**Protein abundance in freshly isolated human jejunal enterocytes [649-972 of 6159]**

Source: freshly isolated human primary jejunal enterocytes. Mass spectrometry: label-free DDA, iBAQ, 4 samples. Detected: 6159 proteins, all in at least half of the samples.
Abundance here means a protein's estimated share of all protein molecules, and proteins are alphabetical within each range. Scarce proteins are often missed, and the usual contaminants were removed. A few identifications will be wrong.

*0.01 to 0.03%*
Arylacetamide deacetylase (AADAC); ATP-binding cassette sub-family D member 1 (ABCD1); ATP-binding cassette sub-family D member 3 (ABCD3); Short/branched chain specific acyl-CoA dehydrogenase, mitochondrial (ACADSB); Acyl-CoA-binding domain-containing protein 5 (ACBD5); Acyl-coenzyme A thioesterase 13 (ACOT13); Acyl-coenzyme A thioesterase 2, mitochondrial (ACOT2); Low molecular weight phosphotyrosine protein phosphatase (ACP1); Lysosomal acid phosphatase (ACP2); Acetyl-coenzyme A synthetase 2-like, mitochondrial (ACSS1); Alcohol dehydrogenase 6 (ADH6); 1-acyl-sn-glycerol-3-phosphate acyltransferase beta (AGPAT2); 1-acyl-sn-glycerol-3-phosphate acyltransferase gamma (AGPAT3); S-adenosylhomocysteine hydrolase-like protein 1 (Ahcyl1); Albumin (ALB); Succinate-semialdehyde dehydrogenase, mitochondrial (ALDH5A1).
Arachidonate 5-lipoxygenase-activating protein (ALOX5AP); Acidic leucine-rich nuclear phosphoprotein 32 family member E (ANP32E); Annexin A11 (ANXA11); Annexin A7 (ANXA7); AP-1 complex subunit beta-1 (AP1B1); Acylamino-acid-releasing enzyme (APEH); Adipocyte plasma membrane-associated protein (APMAP); MICOS complex subunit MIC26 (APOO); Aquaporin-10 (AQP10); Aquaporin-11 (AQP11); Actin-related protein 2/3 complex subunit 1B (ARPC1B); Actin-related protein 2/3 complex subunit 3 (ARPC3); Arylsulfatase A (ARSA); Acid ceramidase (ASAH1); Argininosuccinate synthase (ASS1); Copper transport protein ATOX1 (ATOX1).
V-type proton ATPase catalytic subunit A (ATP6V1A); V-type proton ATPase subunit B, brain isoform (ATP6V1B2); V-type proton ATPase subunit G 1 (ATP6V1G1); Beta-2-microglobulin (B2M); B-cell receptor-associated protein 31 (BCAP31); BolA-like protein 2 (BOLA2); Serine hydrolase BPHL (BPHL); Ester hydrolase C11orf54 (C11orf54); Carbonic anhydrase 1 (CA1); Carbonic anhydrase 13 (CA13); Calmodulin-like protein 4 (CALML4); Cullin-associated NEDD8-dissociated protein 1 (CAND1); Macrophage-capping protein (CAPG); Chromobox protein homolog 3 (CBX3); T-complex protein 1 subunit delta (CCT4); T-complex protein 1 subunit zeta (CCT6A).
Cell division control protein 42 homolog (CDC42); CDP-diacylglycerol--inositol 3-phosphatidyltransferase (CDIPT); Calcium and integrin-binding protein 1 (CIB1); CDGSH iron-sulfur domain-containing protein 2 (CISD2); Galectin-10 (CLC); Claudin-7 (CLDN7); Chloride intracellular channel protein 5 (CLIC5); ATP-dependent Clp protease proteolytic subunit, mitochondrial (CLPP); Protein canopy homolog 2 (CNPY2); Cytochrome c oxidase assembly factor 3 homolog, mitochondrial (COA3); Cytochrome c oxidase assembly factor 6 homolog (COA6); Coatomer subunit alpha (COPA); Coatomer subunit beta (COPB1); Coronin-1A (CORO1A); Cytochrome c oxidase assembly protein COX20, mitochondrial (COX20); Serine/threonine-protein phosphatase CPPED1 (CPPED1).
Cytochrome P450 3A5 (CYP3A5); Dynactin subunit 2 (DCTN2); L-xylulose reductase (DCXR); DDRGK domain-containing protein 1 (DDRGK1); Probable ATP-dependent RNA helicase DDX17 (DDX17); ATP-dependent RNA helicase DDX3X (DDX3X/DDX3Y); Dehydrogenase/reductase SDR family member 4 (DHRS4); Dehydrogenase/reductase SDR family member 7 (DHRS7); ATP-dependent RNA helicase A (DHX9); Dihydrolipoyllysine-residue acetyltransferase component of pyruvate dehydrogenase complex, mitochondrial (DLAT); Dolichyldiphosphatase 1 (DOLPP1); Desmoplakin (DSP); Destrin (DSTN); Dynein light chain 2, cytoplasmic (Dynll2); Eukaryotic translation elongation factor 1 epsilon-1 (EEF1E1); EH domain-containing protein 1 (EHD1).
Eukaryotic translation initiation factor 1 (EIF1); Eukaryotic initiation factor 4A-II (EIF4A2); Eukaryotic initiation factor 4A-III (EIF4A3); Eukaryotic translation initiation factor 5A-1 (EIF5A/EIF5AL1); Very long chain fatty acid elongase 1 (ELOVL1); Band 4.1-like protein 3 (EPB41L3); Epidermal growth factor receptor kinase substrate 8-like protein 2 (EPS8L2); Endoplasmic reticulum aminopeptidase 1 (ERAP1); Endoplasmic reticulum-Golgi intermediate compartment protein 1 (ERGIC1); Erlin-2 (ERLIN2); Endoplasmic reticulum resident protein 44 (ERP44); 40-kDa huntingtin-associated protein (F8A1); Protein FAM3C (FAM3C); Leucine repeat adapter protein 25 (Fam89b); IgGFc-binding protein (FCGBP); Adrenodoxin, mitochondrial (FDX1).
UDP-glucose 4-epimerase (GALE); Glutamine amidotransferase-like class 1 domain-containing protein 3, mitochondrial (GATD3); Gamma-glutamylaminecyclotransferase (GGACT); Growth hormone-inducible transmembrane protein (GHITM); Gastric inhibitory polypeptide (GIP); Glutaminase kidney isoform, mitochondrial (GLS); GDP-mannose 4,6 dehydratase (GMDS); Mannose-1-phosphate guanylyltransferase regulatory subunit alpha (GMPPA); Glucosamine-6-phosphate deaminase 1 (GNPDA1); Gelsolin (GSN); Glutathione synthetase (GSS); Glutathione S-transferase A2 (GSTA2); Glutathione S-transferase Mu 3 (GSTM3); Histone H1.3 (H1-3); Histone H2A.Z (H2az1); 3-hydroxyanthranilate 3,4-dioxygenase (HAAO).
Very-long-chain (3R)-3-hydroxyacyl-CoA dehydratase 2 (HACD2); 2-hydroxyacyl-CoA lyase 1 (HACL1); E3 ubiquitin-protein ligase HECTD3 (HECTD3); Hephaestin (HEPH); Beta-hexosaminidase subunit beta (HEXB); 3-hydroxyisobutyryl-CoA hydrolase, mitochondrial (HIBCH); HLA class I histocompatibility antigen, C alpha chain (HLA-C); HLA class II histocompatibility antigen, DRB1 beta chain (HLA-DRB1); High mobility group protein HMG-I/HMG-Y (HMGA1); High mobility group protein B2 (HMGB2); Heterogeneous nuclear ribonucleoprotein F (HNRNPF); Heterogeneous nuclear ribonucleoprotein H (HNRNPH1); Heterogeneous nuclear ribonucleoprotein H2 (HNRNPH2); Heterogeneous nuclear ribonucleoprotein L (HNRNPL); Heterogeneous nuclear ribonucleoprotein U-like protein 2 (HNRNPUL2); 15-hydroxyprostaglandin dehydrogenase [NAD(+)] (HPGD).
Estradiol 17-beta-dehydrogenase 11 (HSD17B11); Very-long-chain 3-oxoacyl-CoA reductase (HSD17B12); Heat shock protein HSP 90-beta (HSP90AB1); Heat shock protein beta-1 (HSPB1); Serine protease HTRA2, mitochondrial (HTRA2); Iron-sulfur cluster assembly factor IBA57, mitochondrial (IBA57); Isocitrate dehydrogenase [NAD] subunit beta, mitochondrial (IDH3B); Interleukin enhancer-binding factor 2 (Ilf2); Ras GTPase-activating-like protein IQGAP1 (IQGAP1); Ras GTPase-activating-like protein IQGAP2 (IQGAP2); Interferon-stimulated gene 20 kDa protein (ISG20); Isochorismatase domain-containing protein 2 (ISOC2); Intelectin-1 (ITLN1); Protein jagunal homolog 1 (JAGN1); Jupiter microtubule associated homolog 1 (JPT1); KH domain-containing, RNA-binding, signal transduction-associated protein 1 (KHDRBS1).
Kinesin light chain 4 (KLC4); Importin subunit beta-1 (KPNB1); Endoribonuclease LACTB2 (LACTB2); L-lactate dehydrogenase B chain (LDHB); Protein ERGIC-53 (LMAN1); Lon protease homolog, mitochondrial (LONP1); Leucine-rich PPR motif-containing protein, mitochondrial (LRPPRC); Leukotriene A-4 hydrolase (LTA4H); Protein mago nashi homolog 2 (MAGOHB); Membrane-bound acylglycerophosphatidylinositol O-acyltransferase MBOAT7 (MBOAT7); Methylcrotonoyl-CoA carboxylase beta chain, mitochondrial (MCCC2); Maltase-glucoamylase (MGAM); Methylmalonyl-CoA mutase, mitochondrial (MMUT); Mitochondrial pyruvate carrier 2 (MPC2); Mannose-P-dolichol utilization defect 1 protein (MPDU1); rRNA methyltransferase 1, mitochondrial (MRM1).
Large ribosomal subunit protein uL23m (MRPL23); Small ribosomal subunit protein mS26 (MRPS26); Myotrophin (MTPN); Mucin-13 (MUC13); Myeloid-derived growth factor (MYDGF); Unconventional myosin-Id (MYO1D); Nicotinamide phosphoribosyltransferase (NAMPT); Alpha-soluble NSF attachment protein (NAPA); Asparagine--tRNA ligase, cytoplasmic (NARS1); NAD(P)H-hydrate epimerase (NAXE); NADH dehydrogenase [ubiquinone] 1 alpha subcomplex subunit 11 (NDUFA11); NADH dehydrogenase [ubiquinone] 1 alpha subcomplex subunit 6 (NDUFA6); NADH dehydrogenase [ubiquinone] 1 beta subcomplex subunit 8, mitochondrial (NDUFB8); NADH dehydrogenase [ubiquinone] 1 subunit C2 (NDUFC2/NDUFC2-KCTD14); NADH dehydrogenase [ubiquinone] iron-sulfur protein 2, mitochondrial (NDUFS2); NADH dehydrogenase [ubiquinone] iron-sulfur protein 4, mitochondrial (NDUFS4).
NADH dehydrogenase [ubiquinone] iron-sulfur protein 5 (NDUFS5); NADH dehydrogenase [ubiquinone] iron-sulfur protein 6, mitochondrial (NDUFS6); Ubiquitin-like protein NEDD8 (NEDD8); Nucleoside diphosphate kinase A (NME1); Nucleoside diphosphate kinase 3 (NME3); Puromycin-sensitive aminopeptidase (NPEPPS); NSFL1 cofactor p47 (NSFL1C); 5'(3')-deoxyribonucleotidase, cytosolic type (NT5C); Cleavage and polyadenylation specificity factor subunit 5 (NUDT21); Nuclear transport factor 2 (Nutf2); OCIA domain-containing protein 1 (OCIAD1); 5-oxoprolinase (OPLAH); Oligosaccharyltransferase complex subunit OSTC (OSTC); Ubiquitin thioesterase OTUB1 (OTUB1); Proliferation-associated protein 2G4 (PA2G4); Polyadenylate-binding protein 1 (PABPC1/PABPC3).
Platelet-activating factor acetylhydrolase IB subunit beta (PAFAH1B1); Parkinson disease protein 7 (PARK7); Pyruvate carboxylase, mitochondrial (PC); Pterin-4-alpha-carbinolamine dehydratase (PCBD1); Propionyl-CoA carboxylase beta chain, mitochondrial (PCCB); Phosphoenolpyruvate carboxykinase, cytosolic [GTP] (PCK1); ProSAAS (PCSK1N); Programmed cell death protein 10 (PDCD10); Programmed cell death protein 6 (PDCD6); PDZ and LIM domain protein 5 (PDLIM5); Pyridoxal-dependent decarboxylase domain-containing protein 1 (PDXDC1); Peroxisomal membrane protein 11C (PEX11G); Proteolipid protein 2 (PLP2); Pyridoxal phosphate homeostasis protein (PLPBP); Phosphomannomutase 2 (PMM2); Mitochondrial-processing peptidase subunit beta (PMPCB).
Serine/threonine-protein phosphatase PP1-beta catalytic subunit (Ppp1cb); Serine/threonine-protein phosphatase 2A catalytic subunit beta isoform (Ppp2cb); cAMP-dependent protein kinase type II-alpha regulatory subunit (PRKAR2A); Prosaposin (PSAP); Proteasome subunit alpha type-2 (PSMA2); Proteasome subunit beta type-1 (PSMB1); Proteasome subunit beta type-2 (PSMB2); Proteasome subunit beta type-3 (PSMB3); Proteasome subunit beta type-6 (PSMB6); Proteasome subunit beta type-8 (PSMB8); Nicotinate-nucleotide pyrophosphorylase [carboxylating] (QPRT); Ras-related protein Rab-8A (RAB8A); Ras-related protein Ral-A (RALA); RNA-binding protein Raly (RALY); Arginine--tRNA ligase, cytoplasmic (RARS1); Ribokinase (RBKS).
RNA-binding protein 47 (RBM47); Protein RER1 (RER1); All-trans-retinol 13,14-reductase (RETSAT); 2-iminobutanoate/2-iminopropanoate deaminase (RIDA); Regulator of microtubule dynamics protein 1 (RMDN1); Large ribosomal subunit protein eL13 (RPL13); Large ribosomal subunit protein eL14 (RPL14); Large ribosomal subunit protein eL15 (Rpl15); Large ribosomal subunit protein eL21 (RPL21); Large ribosomal subunit protein eL27 (Rpl27); Large ribosomal subunit protein uL15 (RPL27A); Large ribosomal subunit protein eL28 (RPL28); Large ribosomal subunit protein eL29 (RPL29); Large ribosomal subunit protein uL3 (RPL3); Large ribosomal subunit protein eL32 (RPL32); Large ribosomal subunit protein eL38 (Rpl38).
Large ribosomal subunit protein uL6 (RPL9); Small ribosomal subunit protein eS10 (RPS10); Small ribosomal subunit protein uS15 (Rps13); Small ribosomal subunit protein uS8 (Rps15a); Small ribosomal subunit protein uS9 (RPS16); Small ribosomal subunit protein uS13 (Rps18); Small ribosomal subunit protein eS21 (RPS21); Small ribosomal subunit protein uS12 (Rps23); Small ribosomal subunit protein eS24 (Rps24); Small ribosomal subunit protein eS26 (RPS26/RPS26P11); Small ribosomal subunit protein eS6 (Rps6); RNA-splicing ligase RtcB homolog (RTCB); Protein S100-A14 (S100A14); Protein S100-A16 (S100A16); Sorting and assembly machinery component 50 homolog (SAMM50); Serine--tRNA ligase, mitochondrial (SARS2).
Secernin-2 (SCRN2); Succinate dehydrogenase cytochrome b560 subunit, mitochondrial (SDHC); Protein SEC13 homolog (SEC13); Protein transport protein Sec24C (SEC24C); Protein transport protein Sec61 subunit alpha isoform 1 (Sec61a1); Protein transport protein Sec61 subunit beta (Sec61b); Protein transport protein Sec61 subunit gamma (Sec61g); Ethanolaminephosphotransferase 1 (SELENOI); Septin-7 (SEPTIN7); Protein SET (SET); 14-3-3 protein sigma (SFN); Serine hydroxymethyltransferase, cytosolic (SHMT1); Serine hydroxymethyltransferase, mitochondrial (SHMT2); Mitochondrial dicarboxylate carrier (SLC25A10); Mitochondrial ornithine transporter 1 (SLC25A15); ADP/ATP translocase 1 (SLC25A4).
Solute carrier family 2, facilitated glucose transporter member 2 (SLC2A2); Solute carrier family 2, facilitated glucose transporter member 5 (SLC2A5); Amino acid transporter heavy chain SLC3A2 (SLC3A2); Solute carrier family 67 member A1 (SLC67A1); Small nuclear ribonucleoprotein-associated protein B (Snrpb/Snrpn); Small nuclear ribonucleoprotein Sm D2 (Snrpd2); Small nuclear ribonucleoprotein Sm D3 (Snrpd3); Small nuclear ribonucleoprotein E (Snrpe); Spectrin alpha chain, non-erythrocytic 1 (SPTAN1); Spectrin beta chain, erythrocytic (SPTB); Spectrin beta chain, non-erythrocytic 1 (SPTBN1); Sulfide:quinone oxidoreductase, mitochondrial (SQOR); Single-stranded DNA-binding protein, mitochondrial (SSBP1); Translocon-associated protein subunit delta (SSR4); Activated RNA polymerase II transcriptional coactivator p15 (SUB1); Inactive C-alpha-formylglycine-generating enzyme 2 (SUMF2).
Synapse-associated protein 1 (SYAP1); TATA-binding protein-associated factor 2N (TAF15); Antigen peptide transporter 1 (TAP1); Mitochondrial import inner membrane translocase subunit Tim13 (TIMM13); Transketolase (TKT); Transmembrane 9 superfamily member 2 (TM9SF2); Transmembrane 9 superfamily member 3 (TM9SF3); Transmembrane emp24 domain-containing protein 10 (TMED10); Transmembrane emp24 domain-containing protein 2 (Tmed2); Transmembrane emp24 domain-containing protein 9 (TMED9); Transmembrane protein 205 (TMEM205); Cell cycle control protein 50B (TMEM30B); Transmembrane protein 41A (TMEM41A); Thiol S-methyltransferase TMT1B (TMT1B); Thioredoxin-related transmembrane protein 1 (TMX1); Mitochondrial import receptor subunit TOM22 homolog (TOMM22).
Mitochondrial import receptor subunit TOM40 homolog (TOMM40); Mitochondrial import receptor subunit TOM5 homolog (TOMM5); Mitochondrial import receptor subunit TOM7 homolog (TOMM7); Tetraspanin-13 (TSPAN13); Tubulin alpha-4A chain (Tuba4a); Thioredoxin, mitochondrial (TXN2); Thioredoxin-like protein 1 (TXNL1); Splicing factor U2AF 65 kDa subunit (U2af2); Ubiquitin-conjugating enzyme E2 K (Ube2k); Ubiquilin-1 (UBQLN1); UTP--glucose-1-phosphate uridylyltransferase (UGP2); Cytochrome b-c1 complex subunit 6, mitochondrial (UQCRH/UQCRHL); General vesicular transport factor p115 (USO1); Vesicle-associated membrane protein-associated protein B/C (VAPB); Vinculin (VCL); Vacuolar protein sorting-associated protein 35 (VPS35).
Xanthine dehydrogenase/oxidase (XDH); X-ray repair cross-complementing protein 5 (XRCC5); Protein YIPF5 (YIPF5); 14-3-3 protein eta (YWHAH).